**PC 20:4_22:5**

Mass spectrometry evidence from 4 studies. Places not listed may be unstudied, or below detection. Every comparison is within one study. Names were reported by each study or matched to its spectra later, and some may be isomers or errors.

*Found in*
1771 cells (Canis lupus familiaris) | 1 study
Abram cells (Canis lupus familiaris) | 1 study
Bliley cells (Canis lupus familiaris) | 1 study
CML6M cells (Canis lupus familiaris) | 1 study
CMT12 cells (Canis lupus familiaris) | 1 study
CMT27 cells (Canis lupus familiaris) | 1 study
CTAC cells (Canis lupus familiaris) | 1 study
DH82 cells (Canis lupus familiaris) | 1 study
Den-HSA cells (Canis lupus familiaris) | 1 study
Gracie cells (Canis lupus familiaris) | 1 study
HMPOS cells (Canis lupus familiaris) | 1 study
Moresco cells (Canis lupus familiaris) | 1 study
Nike cells (Canis lupus familiaris) | 1 study
OS24 cells (Canis lupus familiaris) | 1 study
OSA8 cells (Canis lupus familiaris) | 1 study
PARKS cells (Canis lupus familiaris) | 1 study
SB cells (Canis lupus familiaris) | 1 study
STSA-1 cells (Canis lupus familiaris) | 1 study
Tyler1 cells (Canis lupus familiaris) | 1 study
HEK293 cells (Homo sapiens) | 1 study
testis (Mus musculus) | 1 study
liver (Mus musculus) | 1 study

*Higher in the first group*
plasma of female mice with experimental autoimmune encephalomyelitis; lauric acid-rich diet vs normal chow, both with vehicle: 6.7× (n=9)
liver of pregnant mice at gestational day 17; LPS (5 h) vs vehicle: 1.6× (n=7)

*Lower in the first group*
testis of 8-10 week old male C57BL/6J mice; Fads2 knockout vs wild type: 5.6× (n=3)